## Francisella tularensis rplY Large ribosomal subunit protein bL25

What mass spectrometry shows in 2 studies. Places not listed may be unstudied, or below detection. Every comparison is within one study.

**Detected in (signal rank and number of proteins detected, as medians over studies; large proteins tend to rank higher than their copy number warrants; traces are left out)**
* cultured cells — #98 of 1300 (1 study)

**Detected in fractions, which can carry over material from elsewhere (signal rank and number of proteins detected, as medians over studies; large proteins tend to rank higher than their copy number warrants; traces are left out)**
* cultured cells, membranes — #66 of 1100 (1 study)

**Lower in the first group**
* lpxD1 null mutant vs wild type, both at 21 °C [membrane-enriched fraction of Francisella tularensis subsp. novicida U112 cultures]: 2-fold (n=3)
* lpxD1 null mutant vs wild type, both at 25 °C [membrane-enriched fraction of Francisella tularensis subsp. novicida U112 cultures]: 1.7-fold (n=3)